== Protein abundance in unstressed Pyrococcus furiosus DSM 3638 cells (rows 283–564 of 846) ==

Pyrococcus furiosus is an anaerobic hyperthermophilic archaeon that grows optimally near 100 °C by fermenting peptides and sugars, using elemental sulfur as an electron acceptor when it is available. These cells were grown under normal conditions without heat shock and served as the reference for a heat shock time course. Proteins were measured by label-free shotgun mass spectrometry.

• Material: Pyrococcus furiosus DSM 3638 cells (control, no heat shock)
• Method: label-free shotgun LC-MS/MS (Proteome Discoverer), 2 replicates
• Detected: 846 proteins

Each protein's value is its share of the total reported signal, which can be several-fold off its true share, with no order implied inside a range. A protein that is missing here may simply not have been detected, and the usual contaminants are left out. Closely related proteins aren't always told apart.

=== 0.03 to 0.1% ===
gene	description
PF0041	Putative oxidative cyclase
PF0418	methanol dehydrogenase regulatory protein
PF0752	thioredoxin peroxidase
PF0980	putative aspartate racemase
PF1138	hypothetical protein PF1138
PF1289	molybdopterin biosynthesis protein MoeB
PF1387	hypothetical protein PF1387
PF1440	dna/pantothenate metabolism flavoprotein (dfp)
PF1471	hypothetical protein PF1471
PF1654	ABC transporter (ATP-binding protein)-like protein
PF1867	hypothetical protein PF1867
PF1916	hypothetical protein PF1916
pyrD	Dihydroorotate dehydrogenase B (NAD(+)), catalytic subunit
pyrF	Orotidine 5'-phosphate decarboxylase

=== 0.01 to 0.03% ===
gene	description
adk	Adenylate kinase
adkA	Adenylate kinase
amyA	Alpha-amylase
argG	Argininosuccinate synthase
argS	Arginine--tRNA ligase
atpE	A-type ATP synthase subunit E
cpgS	Cyclic 2,3-diphosphoglycerate synthetase
dys	Probable deoxyhypusine synthase
eif2b	Translation initiation factor 2 subunit beta
fau-1	Probable ribonuclease FAU-1
fl11	HTH-type transcriptional regulator FL11
fni	Isopentenyl-diphosphate delta-isomerase
galK	Galactokinase
glmS	Glutamine--fructose-6-phosphate aminotransferase [isomerizing]
glpK	Glycerol kinase
hisS	Histidine--tRNA ligase
hypA	Hydrogenase maturation factor HypA
lysJ	Putative [LysW]-aminoadipate semialdehyde/glutamate semialdehyde transaminase
malE	Maltotriose-binding protein
mbhJ	Probable membrane-bound hydrogenase subunit mbhJ
mbhK	Membrane-bound hydrogenase subunit beta
mfnA	Probable L-aspartate decarboxylase
mptA	GTP cyclohydrolase MptA
mvk	Mevalonate kinase
nadE	NH(3)-dependent NAD(+) synthetase
pdxT	Pyridoxal 5'-phosphate synthase subunit PdxT
PF0008	HIT family protein (HIT)
PF0009	thiamine biosynthesis protein
PF0024	putative glycerate kinase
PF0025	hypothetical protein PF0025
PF0038	glyoxalase II family member
PF0039	xanthine-guanine phosphoribosyltransferase
PF0060	NOP5/NOP56 related protein
PF0075	iron containing alcohol dehydrogenase
PF0086	partial alanyl-tRNA synthetase matches COOH terminus
PF0095	hypothetical protein PF0095
PF0096	hypothetical protein PF0096
PF0108	fuculose-1-phosphate aldolase
PF0112	Polyribonucleotide 5'-hydroxyl-kinase PF0112
PF0113	hypothetical protein PF0113
PF0119	putative perplasmic sugar binding protein
PF0132	hypothetical protein PF0132
PF0138	hypothetical protein PF0138
PF0151	hypothetical protein PF0151
PF0160	TldD protein homolog
PF0161	hypothetical protein PF0161
PF0166	Oxidoreductase
PF0190	hypothetical protein PF0190
PF0213	hypothetical protein PF0213
PF0232	Transcription regulatory protein, arsR family
PF0249	dITP/XTP pyrophosphatase
PF0250	Uncharacterized HTH-type transcriptional regulator PF0250
PF0256	DNA-directed RNA polymerase, subunit E'
PF0336	hypothetical protein PF0336
PF0338	flagellin b2 precursor
PF0356	Beta-galactosidase
PF0374	GTP-binding protein
PF0381	hypothetical protein PF0381
PF0390	hypothetical protein PF0390
PF0458	Nicotinamide-nucleotide adenylyltransferase
PF0467	ATP-dependent protease La (lon)
PF0549	hydrogenase expression/formation protein
PF0566	hypothetical protein PF0566
PF0577	ATP-binding transport protein
PF0593	UPF0282 protein PF0593
PF0640	ATP-dependent RNA helicase, putative
PF0641	hypothetical protein PF0641
PF0667	adenylosuccinate lyase
PF0673	methylmalonyl-CoAdecarboxylase gamma chain
PF0696	Putative carbohydrate-binding protein
PF0703	hypothetical protein PF0703
PF0704	hypothetical protein PF0704
PF0727	hypothetical protein PF0727
PF0864	Uncharacterized HTH-type transcriptional regulator PF0864
PF0870	hypothetical protein PF0870
PF0880	DEXX-box atpase
PF0895	Putative ABC transporter (ATP-binding protein)
PF0963	Cell division control protein 48, AAA family
PF0979	hypothetical protein PF0979
PF1016	2-hydroxyhepta-2,4-diene-1,7-dioate isomerase
PF1031	divalent cation tolerance protein
PF1041	hypothetical protein PF1041
PF1055	threonine synthase (pyridoxal phosphate binding)
PF1059	hypothetical protein PF1059
PF1071	Asparagine synthetase
PF1074	hypothetical protein PF1074
PF1085	hypothetical protein PF1085
PF1099	Putative formamidase (Formamide amidohydrolase)
PF1113	hypothetical protein PF1113
PF1127	hypothetical protein PF1127
PF1132	putative carbamoyl transferase
PF1172	tRNA (uracil(54)-C(5))-methyltransferase
PF1173	hypothetical protein PF1173
PF1185	acetylornithine deacetylase
PF1188	pyruvate kinase
PF1208	Beta-mannosidase
PF1242	dehydrogenase subunit alpha
PF1251	hypothetical protein PF1251
PF1285	hypothetical protein PF1285
PF1286	hypothetical protein PF1286
PF1287	Putative ABC transporter (ATP-binding protein)
PF1288	Putative thiamin biosynthesis protein thiI
PF1344	Putative maleate cis-trans isomerase
PF1357	UDP- or dTTP-glucose 4-epimerase or 4-6-dehydratase
PF1388	hypothetical protein PF1388
PF1393	hypothetical protein PF1393
PF1398	hypothetical protein PF1398
PF1408	putative dipeptide-binding protein
PF1422	thioredoxin reductase
PF1431	hypothetical protein PF1431
PF1436	mbh14 iron-sulfur protein (like HycF, EchF, CooX)
PF1442	NADH dehydrogenase subunit
PF1444	NADH dehydrogenase subunit
PF1453	hypothetical protein PF1453
PF1454	hypothetical protein PF1454
PF1455	hypothetical protein PF1455
PF1458	Sugar kinase
PF1500	hypothetical protein PF1500
PF1550	hypothetical protein PF1550
PF1570	hypothetical protein PF1570
PF1572	hypothetical protein PF1572
PF1587	hypothetical protein PF1587
PF1590	Mutt putative
PF1600	ferripyochelin binding protein
PF1605	hypothetical protein PF1605
PF1607	AMP phosphorylase
PF1611	cell division inhibitor MinD
PF1638	MEMO1 family protein PF1638
PF1641	enolase (2-phosphoglycerate dehydratase)
PF1675	putative aspartate racemase
PF1695	Uncharacterized lipoprotein PF1695
PF1728	NDP-sugar synthase
PF1729	phospho-sugar mutase
PF1735	hypothetical protein PF1735
PF1766	signal recognition particle receptor (dpa)
PF1767	2-keto acid:ferredoxin oxidoreductase subunit delta
PF1777	Glyceraldehyde 3-phosphate phosphatase
PF1783	molybdenum cofactor biosynthesis protein
PF1794	inosine-5'-monophosphate dehydrogenase related protein I
PF1796	Putative polyferredoxin
PF1797	D-nopaline dehydrogenase
PF1798	sarcosine oxidase, subunit beta
PF1817	Protein translation factor SUI1 homolog
PF1829	nucleotidyltransferase
PF1848	3-hydroxy-3-methylglutaryl-coenzyme a reductase (hmg-CoAreductase)
PF1895	biotin synthetase
PF1913	hypothetical protein PF1913
PF1924	D-aminopeptidase
PF1925	hypothetical protein PF1925
PF1947	hypothetical protein PF1947
PF1950	xanthine-guanine phosphoribosyltransferase
PF1953	inosine-5'-monophosphate dehydrogenase related protein II
PF1964	hypothetical protein PF1964
PF1972	hypothetical protein PF1972
PF1978	nicotinate-nucleotide pyrophosphorylase (quinolinate phosphoribosyltransferase (decarboxylating))
PF1987	hypothetical protein PF1987
PF2005	glycerol-3-phosphate dehydrogenase
PF2006	NADH oxidase
PF2018	hypothetical protein PF2018
PF2019	hypothetical protein PF2019
PF2020	Replication factor A related protein
PF2038	Cob(I)alamin adenosyltransferase
PF2044	glycogen synthase
PF2048	succinyl-diaminopimelate desuccinylase
PF2053	Uncharacterized HTH-type transcriptional regulator PF2053
pheT	Phenylalanine--tRNA ligase beta subunit
pol	DNA polymerase
prf1	Peptide chain release factor subunit 1
psmB2	Proteasome subunit beta 2
pth	Peptidyl-tRNA hydrolase
purA	Adenylosuccinate synthetase
pyrE	Orotate phosphoribosyltransferase
rfcS	Replication factor C small subunit
ridA	2-iminobutanoate/2-iminopropanoate deaminase
rpiA	Ribose-5-phosphate isomerase A
rpl12p	LSU ribosomal protein L12A
rpo11	DNA-directed RNA polymerase subunit Rpo11
rrp4	Exosome complex component Rrp4
thyX	Flavin-dependent thymidylate synthase
top6B	Type 2 DNA topoisomerase 6 subunit B
trmBL1	HTH-type sugar sensing transcriptional regulator TrmBL1
valS	Valine--tRNA ligase

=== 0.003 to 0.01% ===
symbol	description
atpD	A-type ATP synthase subunit D
cas6b	Putative CRISPR-associated endoribonuclease-like protein Cas6
cetZ	Tubulin-like protein CetZ
cmr1-2	CRISPR system Cmr subunit Cmr1-2
cmr6	CRISPR system Cmr subunit Cmr6
dphB	Diphthine synthase
eif2a	Translation initiation factor 2 subunit alpha
eif6	Translation initiation factor 6
herA	DNA double-strand break repair helicase HerA
lysY	Putative [LysW]-L-2-aminoadipate/[LysW]-L-glutamate phosphate reductase
mngB	Mannosyl-3-phosphoglycerate phosphatase
nep1	Ribosomal RNA small subunit methyltransferase Nep1
panB	3-methyl-2-oxobutanoate hydroxymethyltransferase
PF0027	RNA 2',3'-cyclic phosphodiesterase
PF0042	metal-dependent hydrolase
PF0053	Putative ATP dependent RNA helicase
PF0071	hypothetical protein PF0071
PF0077	biotin ligase BirA homolog
PF0122	Ribose 1,5-bisphosphate isomerase
PF0141	hypothetical protein PF0141
PF0146	potassium channel, putative
PF0152	hypothetical protein PF0152
PF0165	Hydrolase related to 2-haloalkanoic acid dehalogenase
PF0177	ATPase subunit I
PF0239	UPF0147 protein PF0239
PF0258	putative endonuclease IV
PF0276	Oxidoreductase
PF0366	hypothetical protein PF0366
PF0384	hypothetical protein PF0384
PF0399	Member of s1p family of ribosomal proteins
PF0476	Protein PF0476
PF0482	Cell division control protein 21
PF0484	GTP Binding Protein
PF0485	Cell division inhibitor minD homolog
PF0526	soj homolog
PF0542	molybdenum cofactor biosynthesis protein
PF0674	Ion gradient-generating decarboxylase subunit beta
PF0716	3-hydroxyisobutyrate dehydrogenase
PF0721	hypothetical protein PF0721
PF0798	Glycosyl transferase
PF0860	Uncharacterized protein PF0860
PF0903	hypothetical protein PF0903
PF0985	hypothetical protein PF0985
PF1026	malate oxidoreductase (malic enzyme)
PF1039	Geranylgeranylglyceryl phosphate synthase
PF1060	hypothetical protein PF1060
PF1066	putative aminotransferase
PF1101	hypothetical protein PF1101
PF1121	hypothetical protein PF1121
PF1123	hypothetical protein PF1123
PF1145	Iron-sulfur cluster carrier protein
PF1310	hypothetical protein PF1310
PF1333	Phosphomethylpyrimidine kinase (HMP-phosphate kinase)
PF1395	hypothetical protein PF1395
PF1396	2-dehydropantoate 2-reductase
PF1419	Phosphoglycolate phosphatase
PF1441	NADH dehydrogenase subunit
PF1476	hypothetical protein PF1476
PF1488	UPF0128 protein PF1488
PF1505	hypothetical protein PF1505
PF1546	hypothetical protein PF1546
PF1553	putative nucleolar protein I (nol1-nop2-sun family)
PF1734	Uncharacterized HTH-type transcriptional regulator PF1734
PF1756	UPF0145 protein PF1756
PF1788	NDP-sugar dehydratase or epimerase
PF1859	hypothetical protein PF1859
PF1869	hypothetical protein PF1869
PF1896	L-isoaspartyl protein carboxyl methyltransferase
PF1917	putative dehydrogenase
PF1919	putative dehydrogenase
PF1942	hypothetical protein PF1942
PF1954	hypothetical protein PF1954
PF1971	Anaerobic ribonucleoside-triphosphate reductase
PF2051	Transcriptional regulator (ArsR family)
pgk2	2-phosphoglycerate kinase
pls	Pyrolysin
polB	DNA polymerase II small subunit
polC	DNA polymerase II large subunit
pyrC	Dihydroorotase
queC	7-cyano-7-deazaguanine synthase
rpl23	Large ribosomal subunit protein uL23
rpo10	DNA-directed RNA polymerase subunit Rpo10
rpo6	DNA-directed RNA polymerase subunit Rpo6
shyA	Sulfhydrogenase 2 subunit alpha
smc	Chromosome partition protein Smc
thiM	Hydroxyethylthiazole kinase